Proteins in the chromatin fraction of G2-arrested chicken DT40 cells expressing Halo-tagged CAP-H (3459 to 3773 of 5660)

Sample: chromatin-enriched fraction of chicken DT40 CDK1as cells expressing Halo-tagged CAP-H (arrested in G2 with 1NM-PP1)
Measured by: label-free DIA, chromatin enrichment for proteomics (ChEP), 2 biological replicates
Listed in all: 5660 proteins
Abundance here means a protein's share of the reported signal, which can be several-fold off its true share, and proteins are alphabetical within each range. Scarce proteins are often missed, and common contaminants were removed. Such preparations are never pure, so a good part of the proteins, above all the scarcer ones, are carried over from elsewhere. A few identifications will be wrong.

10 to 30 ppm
A0A8V0WZG3 (DH domain-containing protein); A0A8V0X3C9 (Uncharacterized protein); A0A8V0XW03 (t-SNARE coiled-coil homology domain-containing protein); A0A8V0Y0A2 (SH3KBP1 binding protein 1); A0A8V0Z0N0 (Transforming acidic coiled-coil-containing protein C-terminal domain-containing protein); A0A8V0Z8C1 (CH033); A0A8V0ZV72 (Methionine--tRNA ligase N-terminal domain-containing protein); A0A8V1AK09 (CCHC-type domain-containing protein); A2M (Alpha-2-macroglobulin) [A0A8V0ZSN0].
AASDHPPT (L-aminoadipate-semialdehyde dehydrogenase-phosphopantetheinyl transferase) [A0A8V0XPN9]; AATK (Apoptosis associated tyrosine kinase) [A0A8V1AIY7]; ACOT8 (palmitoyl-CoA hydrolase) [A0A8V0YMJ0]; ADPRM (Manganese-dependent ADP-ribose/CDP-alcohol diphosphatase) [A0A8V1AKT7]; AFF2 (AF4/FMR2 family member 2) [A0A8V0YCN8]; AGO2 (Protein argonaute-2) [A0A8V0Y222]; AHR2 (Aryl hydrocarbon receptor 2) [A0A8V0YFJ5]; ALDH9A1 (4-trimethylaminobutyraldehyde dehydrogenase) [A0A8V0Y9P9]; ALDOA (Fructose-bisphosphate aldolase) [A0A8V0X4F7].
ALG12 (Mannosyltransferase) [F1P077]; AMFR (Autocrine motility factor receptor) [F1NBB7]; AMOTL2 (Angiomotin like 2) [A0A8V0ZZ65]; ANAPC2 (Anaphase-promoting complex subunit 2) [A0A8V1ADL6]; ANAPC4 (Anaphase-promoting complex subunit 4) [A0A8V0Y778]; ANAPC5 (Anaphase-promoting complex subunit 5) [Q5ZKK3]; AP2S1 (AP complex subunit sigma) [A0A8V0YAC5]; AP3B1 (AP-3 complex subunit beta) [A0A8V0YIV3]; APRT (adenine phosphoribosyltransferase) [A0A8V0XQ57].
ARF6 (ADP-ribosylation factor 6) [P26990]; ARHGAP17 (Rho GTPase activating protein 17) [A0A8V0Z535]; ARHGAP6 (Rho GTPase activating protein 6) [A0A8V0XDQ1]; ARPC1A (Actin-related protein 2/3 complex subunit) [A0A8V0ZJ54]; ARPC1B (Actin related protein 2/3 complex subunit 1B) [A0A8V0ZJA4]; ARPC5L (Actin-related protein 2/3 complex subunit 5) [A0A8V1AC90]; ATG16L2 (Autophagy related 16 like 1) [A0A8V0ZYB6]; ATG5 (Autophagy protein 5) [Q5ZHW2]; ATG7 (Ubiquitin-like modifier-activating enzyme ATG7) [Q5ZKY2].
ATP6V1D (V-type proton ATPase subunit D) [A0A8V0Z5I7]; ATP6V1E1 (ATPase H+ transporting V1 subunit E1) [A0A8V0YM17]; ATRIP (ATR interacting protein) [A0A8V1A2S5]; BAG1 (BCL2 associated athano 1) [F1NPL0]; BAG4 (BAG cochaperone 4) [A0A8V0Z329]; BBS7 (Bardet-Biedl syndrome 7 protein homolog) [E1BXI4]; BCORL1 (BCL6 corepressor like 1) [A0A8V0YX52]; BICD2 (BICD cargo adaptor 2) [E1C2N3]; C11orf57 (NKAP domain containing 1) [A0A8V1A942].
C16orf62 (VPS35 endosomal protein-sorting factor-like) [A0A8V0YX79]; C2orf49 (Ashwin) [A0A8V0YL27]; C9orf64 (Queuosine 5'-phosphate N-glycosylase/hydrolase) [E1C455]; CAB39 (Calcium binding protein 39) [R4GI86]; CALCOCO2 (Calcium-binding and coiled-coil domain-containing protein 2) [A0A8V1AB00]; CAMLG (Guided entry of tail-anchored proteins factor) [Q90700]; CBX6 (Chromo domain-containing protein) [A0A8V0YA29]; CCDC18 (Coiled-coil domain containing 18) [A0A8V0ZJU8]; CCDC85C (Coiled-coil domain containing 85C) [A0A8V0YVK0].
CCNC (Cyclin-C) [P55168]; CCNT2 (Cyclin T2) [A0A8V0ZBG8]; CDKAL1 (tRNA-t(6)A37 methylthiotransferase) [E1BRH0]; CDKN3 (protein-tyrosine-phosphatase) [A0A8V0Z256]; CEP20 (Centrosomal protein 20) [Q5ZJ24]; CEP55 (Centrosomal protein 55) [A0A8V0Z768]; CEP85 (Centrosomal protein 85) [A0A8V0YJI0]; CHMP3 (Charged multivesicular body protein 3) [A0A8V0YSD6]; CHTF8 (Chromosome transmission fidelity factor 8) [A0A8V0Y4N4].
CISD1 (CDGSH iron-sulfur domain-containing protein 2) [A0A8V0Y8V8]; CISD2 (CDGSH iron-sulfur domain-containing protein 2) [A0A8V0YYL6]; CLPX (Caseinolytic mitochondrial matrix peptidase chaperone subunit) [F1NA92]; CNOT10 (CCR4-NOT transcription complex subunit 10) [Q5ZIW2]; CNOT11 (CCR4-NOT transcription complex subunit 11) [A0A1D5PEY3]; COG3 (Conserved oligomeric Golgi complex subunit 3) [F1NXB9]; COPS7B (COP9 signalosome subunit 7B) [A0A8V0Z1Y4]; CRY1 (Cryptochrome-1) [Q8QG61]; CSNK1G1 (Casein kinase I isoform gamma-1) [Q5ZJS0].
CUNH17orf49 (Uncharacterized protein) [A0A8V0X7E6]; CXorf57 (RPA1 related single stranded DNA binding protein, X-linked) [A0A8V0YFW3]; CYP20A1 (Cytochrome P450 family 20 subfamily A member 1) [A0A8V0ZNJ0]; CYRIA (CYFIP-related Rac1 interactor A) [Q5ZI04]; CYTH1 (Cytohesin 1) [A0A8V1ALE2]; DAP (Death associated protein) [A0A8V0X3T1]; DCAF6 (DDB1 and CUL4 associated factor 6) [A0A8V0XZ14]; DCLRE1A (DNA cross-link repair 1A protein) [Q5QJC4]; DDX11 (DEAD/H-box helicase 11) [A0A8V0YLC1].
DHX29 (ATP-dependent RNA helicase DHX29) [A0A8V0YU49]; DLST (Dihydrolipoyllysine-residue succinyltransferase component of 2-oxoglutarate dehydrogenase complex, mitochondrial) [A0A1D5PQV3]; DNAJA3 (DnaJ heat shock protein family (Hsp40) member A3) [A0A8V0YYQ0]; DNAJC10 (DnaJ homolog subfamily C member 10) [A0A8V0ZPK3]; DOCK7 (Dedicator of cytokinesis 7) [A0A8V0ZYC9]; DPH6 (Diphthine--ammonia ligase) [A0A8V0XTU5]; DSTYK (Dual serine/threonine and tyrosine protein kinase) [Q6XUX0]; DUSP3 (Dual specificity protein phosphatase) [A0A1D5PI23]; EAPP (E2F associated phosphoprotein) [A0A8V0XJI1].
EIF2B3 (eIF-2B GDP-GTP exchange factor subunit gamma) [A0A8V1A9P4]; EIF2B5 (eIF-2B GDP-GTP exchange factor subunit epsilon) [A0A8V0ZAC8]; ELMO2 (Engulfment and cell motility 2) [A0A8V0YUQ4]; EME1 (Essential meiotic structure-specific endonuclease 1) [A0A8V1AJR5]; ENO2 (Gamma-enolase) [O57391]; EPC1 (Enhancer of polycomb homolog) [A0A8V0XMX7]; ERGIC2 (Endoplasmic reticulum-Golgi intermediate compartment protein) [E1C3D3]; FAAH2 (Amidase domain-containing protein) [A0A8V0YXV3]; FAM120B (Family with sequence similarity 120B) [A0A8V0Y2R9].
FAM96A (Family with sequence similarity 96, member A) [A0A8V0YVA3]; FANCB (Fanconi anemia complementation group B) [A0A8V0X9C3]; FASTK (Fas activated serine/threonine kinase) [A0A8V1A2K5]; FBXL12 (F-box and leucine rich repeat protein 12) [A0A8V0XE00]; FBXO11 (F-box protein 11) [A0A8V0YWG2]; FBXO18 (DNA 3'-5' helicase) [A0A8V0XT73]; FCHSD1 (FCH and double SH3 domains 1) [A0A3Q2UHN7]; FGGY (FGGY carbohydrate kinase domain containing) [A0A8V1A918]; FHIP2A (FHF complex subunit HOOK interacting protein 2A) [A0A1D5NZH5].
FOXO1 (Forkhead box O1) [A0A8V0XHN9]; G2E3 (G2/M-phase specific E3 ubiquitin protein ligase) [A0A8V0XLZ1]; GATD3A (Glutamine amidotransferase like class 1 domain containing 3A) [A0A8V0YK93]; GEMIN8 (Gem nuclear organelle associated protein 8) [A0A8V0X5C0]; GEN1 (GEN1 Holliday junction 5' flap endonuclease) [A0A8V0X5F3]; GGA2 (Golgi associated, gamma adaptin ear containing, ARF binding protein 2) [A0A8V0Z1L8]; GGA3 (Golgi associated, gamma adaptin ear containing, ARF binding protein 3) [A0A8V1AES0]; GLB1L2 (Beta-galactosidase) [A0A8V1A539]; GLT1D1 (Glycosyltransferase 1 domain containing 1) [A0A8V0ZFW3].
GMCL1 (BTB domain-containing protein) [A0A8V0Z9N3]; GMEB1 (Glucocorticoid modulatory element binding protein 1) [A0A8V0YTN1]; GMEB2 (Glucocorticoid modulatory element binding protein 2) [A0A8V0Z2I2]; GMPPA (GDP-mannose pyrophosphorylase A) [F1NYN9]; GNB1 (Guanine nucleotide-binding protein G(I)/G(S)/G(T) subunit beta-1) [A0A8V0ZD90]; GPN1 (GPN-loop GTPase 1) [A0A8V0Y3H2]; GRHPR (Glyoxylate and hydroxypyruvate reductase) [A0A8V0X9T4]; GTPBP10 (GTP-binding protein 10) [A0A8V0XDK6]; HDAC7 (Histone deacetylase) [A0A8V0ZSG8].
HMOX1 (heme oxygenase (biliverdin-producing)) [A0A8V0YK13]; IARS2 (Isoleucine--tRNA ligase, mitochondrial) [Q5ZKA2]; IMPACT (Impact RWD domain protein) [A0A8V0XLX6]; IPO4 (Importin N-terminal domain-containing protein) [A0A8V0XBM8]; IRAG2 (Inositol 1,4,5-triphosphate receptor associated 2) [A0A8V0YPA0]; ITPR3 (Inositol 1,4,5-trisphosphate receptor) [A0A8V1ACE6]; JCHAIN (Joining chain of multimeric IgA and IgM) [E1BY93]; KCMF1 (E3 ubiquitin-protein ligase KCMF1) [A0A8V0YDR9]; KCNN3 (Potassium calcium-activated channel subfamily N member 3) [A0A1D5NU20].
KIF1B (Kinesin family member 1B) [A0A3Q2UDS2]; KIF3A (Kinesin-like protein) [A0A8V0YVT3]; KLHDC10 (Kelch domain-containing protein 10) [A0A8V0XLK1]; LBP (CDK5 regulatory subunit associated protein 1) [A0A8V0YXT4]; LGALS8 (Galectin) [A0A8V0Y4R3]; LOC101748694 (C2H2-type domain-containing protein) [A0A8V0Y582]; LOC107049018 (UBZ2-type domain-containing protein) [A0A8V0Z5N4]; LOC107050163 (very-long-chain enoyl-CoA reductase) [A0A8V0XI24]; LOC107051565 (Limb and CNS expressed 1 like) [A0A8V1ADQ4].
LOC418170 (Aldo-keto reductase family 1 member B1) [E1BVD1]; LOC418927 (DNA-directed RNA polymerases I and III subunit RPAC2) [A0A1D5PH57]; LOC424111 (Shugoshin C-terminal domain-containing protein) [A0A8V0ZUJ2]; LOC424727 (GIY-YIG domain-containing protein) [A0A8V1A3C3]; LOC771995 (IF rod domain-containing protein) [A0A8V0ZLJ8]; LRRC45 (Leucine-rich repeat-containing protein 45) [Q5ZI11]; LSM1 (U6 snRNA-associated Sm-like protein LSm1) [A0A8V0Z4P2]; LSM11 (LSM11, U7 small nuclear RNA associated) [A0A8V0YJU4]; LSM3 (LSM3 homolog, U6 small nuclear RNA and mRNA degradation associated) [A0A1D5PC35].
LTN1 (E3 ubiquitin-protein ligase listerin) [A0A8V0Y5B5]; MAEA (E3 ubiquitin-protein transferase MAEA) [Q5F398]; MAN2A1 (Alpha-mannosidase) [A0A8V0Y7C8]; MAP1LC3A (Microtubule associated protein 1 light chain 3 alpha) [A0A8V0ZTX1]; MAP2K6 (mitogen-activated protein kinase kinase) [A0A1D5PHN6]; MAPKAPK2 (MAPK activated protein kinase 2) [F1NCY7]; MAPRE2 (Microtubule-associated protein RP/EB family member 2) [Q5ZKK1]; MBD5 (Methyl-CpG binding domain protein 5) [A0A8V0YB25]; MED21 (Mediator of RNA polymerase II transcription subunit 21) [A0A8V0YWQ6].
MEF2C (Myocyte enhancer factor 2C) [A0A8V0XSW9]; MFN2 (Mitofusin 2) [A0A8V0Z1C3]; MLEC (Malectin) [A0A8V1A1R4]; MMS22L (Protein MMS22-like) [A0A8V0XGZ6]; MOSPD1 (Motile sperm domain containing 1) [A0A8V0YV69]; MPG (DNA-3-methyladenine glycosylase II) [A0A8V0ZAK6]; MRM1 (rRNA methyltransferase 1, mitochondrial) [A0A8V1AB93]; MRPL13 (Mitochondrial ribosomal protein L13) [A0A8V0XXP4]; MRPL21 (Mitochondrial ribosomal protein L21) [A0A8V0ZYL7].
MRPL23 (Large ribosomal subunit protein uL23m) [F1NVZ3]; MRPL24 (Large ribosomal subunit protein uL24m) [A0A8V1A3Q6]; MRPL40 (Large ribosomal subunit protein mL40) [A0A8V0ZZP5]; MRPS14 (Mitochondrial ribosomal protein S14) [A0A8V0Y877]; MRPS34 (Mitochondrial ribosomal protein S34) [A0A8V0YY68]; MRPS7 (Small ribosomal subunit protein uS7m) [Q5ZMU0]; MT-CO2 (Cytochrome c oxidase subunit 2) [P18944]; Mtch2 (Mitochondrial carrier 2) [Q9PVL6]; MTMR1 (Phosphatidylinositol-3,5-bisphosphate 3-phosphatase) [A0A1D5P2Z0].
MTMR12 (Myotubularin-related protein 12) [F1NQP5]; MTPAP (Mitochondrial poly(A) polymerase) [F1NBW0]; MYNN (Myoneurin) [A0A8V0YRJ1]; MYO3AL (non-specific serine/threonine protein kinase) [A0A8V0YM22]; MZT2B (Uncharacterized protein) [A0A8V0ZPM5]; NAPRT (Nicotinate phosphoribosyltransferase) [A0A8V0Y6N9]; NCLN (Nicalin) [A0A8V1A7C5]; NCOA4 (Nuclear receptor coactivator 4) [A0A8V0YEQ9]; NEFH (Neurofilament heavy chain) [A0A8V0X2G0].
NKIRAS2 (NF-kappa-B inhibitor-interacting Ras-like protein 2) [Q5ZJW6]; NLK (Mitogen-activated protein kinase) [A0A8V1ADN9]; NMNAT1 (Retinol binding protein 7) [A0A8V0Z6W5]; NR2C2 (Nuclear receptor subfamily 2 group C member 2) [A0A3Q2U2X9]; NRAP (Nebulin related anchoring protein) [F1NKU9]; NUCB2 (Nucleobindin 2) [A0A8V0ZSE1]; OGFR (Opioid growth factor receptor) [A0A8V0ZQ32]; PACSIN2 (Protein kinase C and casein kinase substrate in neurons protein 2) [O13154]; PDCL3 (Phosducin-like protein 3) [Q5ZL90].
PDPK1 (3-phosphoinositide-dependent protein kinase 1) [A0A8V0Z6Y0]; PGRMC1 (Membrane-associated progesterone receptor component 1) [Q5ZKN2]; PI4KA (1-phosphatidylinositol 4-kinase) [A0A8V0ZYM1]; PIAS2 (Protein inhibitor of activated STAT 2) [Q5ZIN4]; PLEKHM2 (UbiA prenyltransferase domain-containing protein 1) [A0A8V0ZSY3]; POC1A (POC1 centriolar protein homolog A) [A0A8V1AH04]; POLDIP2 (DNA polymerase delta interacting protein 2) [A0A8V1AM26]; POLR1D (RNA polymerase I and III subunit D) [A0A1L1RZU1]; POP4 (Ribonuclease P protein subunit p29) [A0A8V0ZPM2].
PPP2R3C (Serine/threonine-protein phosphatase 2A regulatory subunit B'' subunit gamma) [A0A8V0XW58]; PPP3CB (Serine/threonine-protein phosphatase) [Q5ZIM8]; PPP4R1L (Putative WW-binding domain-containing protein) [E1BTJ9]; PPRC1 (PPARG related coactivator 1) [A0A8V0ZG50]; PRDM10 (PR domain zinc finger protein 10) [A0A8V0ZSB2]; PRKAG1 (5'-AMP-activated protein kinase subunit gamma-1) [A0A8V0ZTT9]; PRUNE1 (Prune exopolyphosphatase 1) [A0A8V1A9L3]; PSMG4 (Proteasome assembly chaperone 4) [A0A8V0YAK8]; PTPN14 (protein-tyrosine-phosphatase) [F1NVR5].
PYGO2 (Pygopus family PHD finger 2) [A0A8V1A662]; QDPR (Quinoid dihydropteridine reductase) [A0A8V0Y9C4]; RASA2 (RAS p21 protein activator 2) [A0A8V1A2A7]; RCHY1 (Ring finger and CHY zinc finger domain containing 1) [A0A8V0Y387]; RELA (Transcription factor p65) [P98152]; RELB (Transcription factor RelB homolog) [P51509]; RFFL (RING-type E3 ubiquitin transferase) [A0A8V1AFQ1]; RFXANK (Regulatory factor X associated ankyrin containing protein) [A0A8V1AKE2]; RGS14 (Regulator of G protein signaling 14) [A0A8V0YKT0].
RHOG2 (RHOG family member 2) [A0A8V0YZB3]; RNF123 (RING-type E3 ubiquitin transferase) [A0A8V1A7T1]; RNF6 (RING-type E3 ubiquitin transferase) [A0A8V0XQU7]; RNF7 (Ring finger protein 7) [A0A8V0ZYH7]; RPIA (ribose-5-phosphate isomerase) [A0A8V0YXX3]; RPS6KA (Ribosomal protein S6 kinase 2 alpha) [P18652]; RPS6KB2 (Ribosomal protein S6 kinase B2) [A0A8V0ZQJ2]; RREB1 (Ras responsive element binding protein 1) [A0A8V0YDK8]; RSG1 (Ciliogenesis and planar polarity effector 2) [A0A8V0ZDW8].
RUFY1 (RUN and FYVE domain containing 1) [A0A8V0YJI6]; RYBP (RING1 and YY1 binding protein) [A0A8V0Z9S1]; SAPCD2 (Suppressor APC domain containing 2) [A0A8V1A5M7]; SEC23IP (SEC23 interacting protein) [A0A8V0XG70]; SEC61G (Protein transport protein Sec61 subunit gamma) [A0A8V0XST0]; SEPSECS (O-phosphoseryl-tRNA(Sec) selenium transferase) [A0A8V0Y855]; SERF2 (Small EDRK-rich factor 2) [A0A3Q2ULA2]; SLC13A3 (Solute carrier family 13 member 3) [A0A8V0ZK22]; SLC25A10 (Mitochondrial dicarboxylate carrier) [A0A8V1AJQ4].
SMAP2 (Stromal membrane-associated protein 2) [Q5F413]; SMURF1 (E3 ubiquitin-protein ligase) [A0A8V0ZJ25]; SNAPC3 (snRNA-activating protein complex subunit 3) [A0A8V0YKI2]; SNAPC4 (Small nuclear RNA activating complex polypeptide 4) [A0A8V1ACK4]; SP2 (Sp2 transcription factor) [H9KYR6]; SPICE1 (Spindle and centriole-associated protein 1) [A0A8V0ZIJ6]; SPRYD3 (SPRY domain containing 3) [A0A8V0ZYR3]; SPTLC2 (Serine palmitoyltransferase long chain base subunit 2) [Q5ZJ96]; SRP9 (Signal recognition particle 9 kDa protein) [Q5ZHT7].
SSBP3 (Single-stranded DNA-binding protein 3) [Q98948]; ST7 (Suppressor of tumorigenicity 7 protein homolog) [A0M8U1]; STAMBPL1 (STAM binding protein like 1) [A0A8V0ZLD2]; STAT6 (Signal transducer and activator of transcription) [A0A8V1A4W2]; STK10 (non-specific serine/threonine protein kinase) [A0A8V0YM96]; SUMO3 (Small ubiquitin-related modifier 3) [Q5ZHQ1]; SUPV3L1 (ATP-dependent RNA helicase SUPV3L1, mitochondrial) [Q5ZJT0]; TAOK3 (Serine/threonine-protein kinase TAO3) [A0A3Q2TRY2]; TARBP2 (RISC-loading complex subunit TARBP2) [A0A8V1A0R4].
TBPL1 (TATA box-binding protein-like 1) [Q9YGV8]; TDRD3 (Tudor domain-containing protein 3) [Q5ZMS6]; THBS1 (Thrombospondin 1) [A0A8V0ZHF5]; TICAM1 (TIR domain-containing adapter molecule 1) [A0FKC7]; TIPRL (TIP41-like protein) [A0A8V0XU62]; TMEM57 (Macoilin) [A0A8V0YSS9]; TMOD3 (Tropomodulin 3) [A0A8V0ZT40]; TNFAIP8 (Tumor necrosis factor alpha-induced protein 8) [Q5ZI78]; TOPORS (RING-type E3 ubiquitin transferase) [A0A8V0XIL9].
TRAPPC9 (Trafficking protein particle complex subunit 9) [A0A8V0XVF4]; TRDMT1 (tRNA aspartic acid methyltransferase 1) [A0A8V0XGQ3]; TRIM13 (Tripartite motif containing 13) [A0A8V0XEF3]; TRIM3 (RING-type E3 ubiquitin transferase) [A0A8V0X2Y8]; TRIT1 (tRNA isopentenyltransferase 1) [A0A8V0YPV0]; TSEN2 (tRNA-splicing endonuclease subunit Sen2) [Q5ZIN2]; TTC26 (Intraflagellar transport protein 56) [A0A8V0YFH5]; TTC37 (Tetratricopeptide repeat domain 37) [E1C576]; TTF2 (Transcription termination factor 2) [A0A8V0XP21].
TTYH3 (Protein tweety homolog) [A0A8V0Z5R3]; TUBGCP6 (Tubulin gamma complex associated protein 6) [A0A8V0XBU0]; TXLNA (Taxilin alpha) [A0A3Q3B2W9]; TXLNG (Taxilin gamma) [F1NI14]; TXNDC12 (Thioredoxin domain-containing protein 12) [A0A8V1A059]; UBE2E3 (Ubiquitin conjugating enzyme E2 E3) [A0A8V1A052]; UBE2G1 (E2 ubiquitin-conjugating enzyme) [A0A8V1ANR3]; UBE2G2 (E2 ubiquitin-conjugating enzyme) [A0A8V1A5P4]; UBE2L6 (E2 ubiquitin-conjugating enzyme) [A0A8V1AAY3].
UBE2Z (Ubiquitin-conjugating enzyme E2 Z) [A0A8V1A1I4]; UBL7 (Ubiquitin like 7) [A0A8V0ZI60]; UBLCP1 (Ubiquitin-like domain-containing CTD phosphatase 1) [Q5ZJJ8]; UBN1 (Ubinuclein 1) [A0A8V0Z6R0]; UBP1 (Upstream binding protein 1) [A0A8V0Z6F2]; UNK (Unk zinc finger) [F1P3C2]; UQCRC2 (Ubiquinol-cytochrome c reductase core protein 2) [A0A8V0YZL1]; UROS (uroporphyrinogen-III synthase) [E1BUH1]; VAT1 (Vesicle amine transport 1) [A0A8V0ZQV0].
VAV2 (Vav guanine nucleotide exchange factor 2) [A0A8V1AAH7]; VDAC2 (Voltage-dependent anion-selective channel protein 2) [A0A8V0ZPZ5]; VDR (Vitamin D3 receptor) [O42392]; VPS53 (Vacuolar protein sorting-associated protein 53 homolog) [Q5ZLD7]; VRK2 (non-specific serine/threonine protein kinase) [A0A8V0Z124]; XPNPEP1 (X-prolyl aminopeptidase 1) [A0A8V0ZD89]; YQAJDC (YqaJ viral recombinase domain-containing protein) [A0A8V0Z8F5]; YRDC (Threonylcarbamoyl-AMP synthase) [A0A8V0YIR7]; ZBTB43 (Zinc finger and BTB domain containing 43) [E1C5C9].
ZBTB8OS (Protein archease) [F1NMM3]; ZMYM2 (Zinc finger MYM-type containing 2) [A0A8V0XN82]; ZNF414 (Zinc finger protein 414) [A0A8V1AJ62]; ZNF518B (Zinc finger protein 518B) [A0A8V0YAM8]; ZNF592 (Zinc finger protein 592) [A0A8V0ZMT9]; ZNF606 (C2H2-type domain-containing protein) [A0A8V1AIK1]; ZNF767 (Zinc finger family member 767) [A0A8V1ADJ0]; ZWILCH (Protein zwilch) [A0A8V0YY18]; ZYG11A (Zyg-11 family member B, cell cycle regulator) [A0A8V1A8S4].